**HIST1H101, H15 domain-containing protein in Gallus gallus**

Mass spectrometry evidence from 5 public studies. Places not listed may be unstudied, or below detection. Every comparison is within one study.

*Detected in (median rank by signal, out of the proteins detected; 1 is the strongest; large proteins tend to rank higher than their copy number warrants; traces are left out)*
• liver [no. 190 of 5300 (1 study)]
• embryonic fibroblasts [no. 220 of 2300 (1 study)]
• breast muscle [no. 100 of 400 (1 study)]
• bursa of Fabricius (Gallus gallus with Reticuloendotheliosis virus) [no. 500 of 5600 (1 study)]

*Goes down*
• day 6 vs day 1 of chondrogenic culture [chondrogenic micromass cultures from chicken embryonic limb bud chondroprogenitor cells]: 1.7-fold (n=3)